**LDHA (L-lactate dehydrogenase A chain), Sus scrofa**

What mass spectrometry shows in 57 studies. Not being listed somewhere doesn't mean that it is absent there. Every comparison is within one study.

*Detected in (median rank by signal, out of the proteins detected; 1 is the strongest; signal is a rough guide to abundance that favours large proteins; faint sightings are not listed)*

- muscle satellite cells | rank 13 of 2700 (1 study)
- biceps femoris muscle | rank 10 of 910 (1 study)
- fermented sausage (Sus scrofa with Lactococcus lactis) | rank 15 of 1900 (1 study)
- triceps brachii muscle | rank 12 of 950 (1 study)
- jejunum | rank 23 of 3500 (1 study)
- skeletal muscle | rank 16 of 1800 (4 studies, 14 to 37)
- pancreatic ductal organoids | rank 39 of 8300 (1 study)
- skeletal muscle | rank 15 of 780 (1 study)
- monocyte-derived macrophages | rank 8 of 170 (1 study)
- monocyte-derived macrophages (Sus scrofa with Suid alphaherpesvirus 1) | rank 9 of 200 (1 study)
- skeletal muscle (thigh) | rank 28 of 1700 (1 study)
- jejunum | rank 26 of 1300 (1 study)
- skeletal muscle (upper arm) | rank 29 of 1600 (1 study)
- peripheral blood mononuclear cells | rank 39 of 2800 (1 study)
- IPEC-J2 cells (Sus scrofa with Salmonella enterica) | rank 37 of 2100 (1 study)
- monocyte-derived macrophages (Sus scrofa with African swine fever virus) | rank 16 of 270 (1 study)
- IPEC-J2 cells | rank 45 of 2000 (1 study)
- WSL cells | rank 60 of 3300 (2 studies, 29 to 90)
- ileum | rank 64 of 3300 (1 study)
- airway leukocytes | rank 60 of 2400 (1 study)
- vocal fold | rank 59 of 1600 (1 study)
- lung | rank 100 of 4600 (1 study)
- jejunum (Sus scrofa domesticus with Porcine epidemic diarrhea virus) | rank 68 of 1300 (1 study)
- lung | rank 140 of 4200 (2 studies, 110 to 160)
- lung lower lobe | rank 120 of 3200 (1 study)
- articular cartilage | rank 51 of 520 (1 study)
- stomach pylorus | rank 130 of 3000 (1 study)
- left ventricle | rank 180 of 5000 (1 study)
- lung upper lobe | rank 150 of 2900 (1 study)
- longissimus dorsi muscle | rank 200 of 5100 (1 study)
- left atrium | rank 210 of 5200 (1 study)
- anterior pituitary cells | rank 240 of 6400 (1 study)
- retina | rank 74 of 610 (3 studies, 57 to 91)
- duodenum | rank 200 of 3500 (1 study)
- right ventricle | rank 240 of 5000 (1 study)
- cerebral cortex | rank 250 of 4600 (1 study)
- right atrium | rank 270 of 5200 (1 study)
- proximal colon | rank 230 of 3500 (1 study)
- stomach fundus | rank 190 of 2400 (1 study)
- cecum | rank 240 of 3500 (1 study)
- artery | rank 190 of 2100 (1 study)
- liver | rank 250 of 3700 (2 studies, 200 to 300)
- distal colon | rank 240 of 3200 (1 study)
- caudate nucleus | rank 330 of 5100 (1 study)
- endometrium | rank 330 of 5100 (1 study)
- breast | rank 230 of 2200 (1 study)
- small intestine submucosa | rank 180 of 1300 (1 study)
- blood plasma | rank 170 of 1000 (1 study)
- mandibular alveolar bone | rank 110 of 400 (1 study)
- oocytes | rank 260 of 1700 (1 study)
- sperm | rank 260 of 1700 (1 study)
- heart left ventricle | rank 310 of 2400 (2 studies, 280 to 350)
- maxillary alveolar bone | rank 140 of 430 (1 study)
- liver | rank 280 of 1500 (1 study)
- pancreas | rank 610 of 6500 (2 studies, 380 to 840)
- sperm | rank 300 of 1500 (2 studies, 230 to 380)
- kidney | rank 450 of 3300 (1 study)
- pituitary gland | rank 640 of 6400 (1 study)
- cerebrospinal fluid | rank 230 of 740 (1 study)
- heart | rank 420 of 1700 (3 studies, 58 to 810)
- granulosa cells | rank 620 of 3700 (2 studies, 310 to 920)
- heart | rank 390 of 1400 (1 study)
- adenohypophysis | rank 880 of 2600 (1 study)

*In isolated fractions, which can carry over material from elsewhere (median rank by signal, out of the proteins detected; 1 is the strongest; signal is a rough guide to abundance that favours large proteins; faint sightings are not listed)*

- artery, decellularized extracellular matrix | rank 120 of 2400 (1 study)
- seminal plasma, extracellular vesicles | rank 120 of 1500 (4 studies, 69 to 200)
- wastewater, soluble fraction (Homo sapiens with Sus scrofa with Gallus gallus with Bos taurus with Rattus norvegicus with Mus musculus) | rank 170 of 620 (1 study)
- gastric parietal cells, tubulovesicles | rank 400 of 2400 (1 study)
- gastric parietal cells, stimulation-associated vesicles | rank 470 of 2400 (1 study)
- kidney, cytosol | rank 400 of 1600 (1 study)

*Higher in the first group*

- abdominal sepsis with early APRV vs sham laparotomy, in blood plasma of female Yorkshire pigs depleted of abundant proteins, 36 h into the experiment: 1.8x (n=4)
- 6 months vs 0 months old, large-body Lijiang pigs, in longissimus dorsi muscle of large-body Lijiang pigs: 53x (n=3)
- 6 months vs 0 months old, small-body Lijiang pigs, in longissimus dorsi muscle of small-body Lijiang pigs: 28x (n=3)
- storage at 4 C for 15 days vs fresh, in exudate from pork longissimus lumborum muscle, peptides below 10 kDa: 8.5x (n=3)

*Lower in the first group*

- PEDV infection vs uninfected control, in jejunum of 7-day-old piglets: 2.8x (n=7)
- DMD exon 52 deletion vs wild type, younger than 1 week, in skeletal muscle of domestic pigs: 4.1x (n=4)
- DMD exon 52 deletion vs wild type, 4 months old, in skeletal muscle of domestic pigs: 1.7x (n=4)
- Duchenne muscular dystrophy model (DMD exon 52 deletion) vs wild type, in skeletal muscle (tibialis cranialis) of 3.5-month-old pigs: 2.3x (n=3)

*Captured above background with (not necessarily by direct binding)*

- CP204L-GFP pull-down vs GFP alone, both infected with ASFV, in GFP-trap pull-downs from wild boar lung WSL cells stably expressing GFP or CP204L-GFP: 2x (n=4)

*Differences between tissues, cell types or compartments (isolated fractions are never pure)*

- jejunum vs proximal colon, in gastrointestinal mucus of adult pig: 1.7x higher (n=3)